# Intracellular metabolites of human BT-474 breast cancer cells after 24 h of 0.1 µM rotenone

Human BT-474 breast carcinoma cells grown in RPMI-1640 with dialysed serum were treated with 0.1 µM rotenone or DMSO for 24 h. Rotenone inhibits mitochondrial Complex I, preventing NADH from being oxidised back to NAD+ and slowing the TCA cycle. Cell extracts were analysed with a targeted metabolite panel.

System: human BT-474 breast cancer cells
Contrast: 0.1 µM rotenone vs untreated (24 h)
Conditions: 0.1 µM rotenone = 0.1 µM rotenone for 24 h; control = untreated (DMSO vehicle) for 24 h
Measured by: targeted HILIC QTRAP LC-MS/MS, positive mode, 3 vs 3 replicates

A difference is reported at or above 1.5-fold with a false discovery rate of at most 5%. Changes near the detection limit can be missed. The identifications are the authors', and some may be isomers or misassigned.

Of 36 compounds compared, 6 were higher and 4 lower in “0.1 µM rotenone” than in “control”.

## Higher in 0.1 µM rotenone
name	fold change
Lysine	3.1-fold
Citrulline	2.2-fold
NADH	2.1-fold
4-Aminobenzoic acid	2.1-fold
Valine	1.7-fold
Folic acid	1.7-fold

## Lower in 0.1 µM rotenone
name	fold change
Malonyl-CoA	4.6-fold
Pantothenic acid	1.9-fold
Asparagine	1.7-fold
NAD+	1.5-fold

NADH goes up and NAD+ goes down, a shift in the cellular redox ratio that is the expected direct consequence of Complex I inhibition. Malonyl-CoA, the building block of fatty acid synthesis, falls several-fold. Lysine, citrulline and valine accumulate.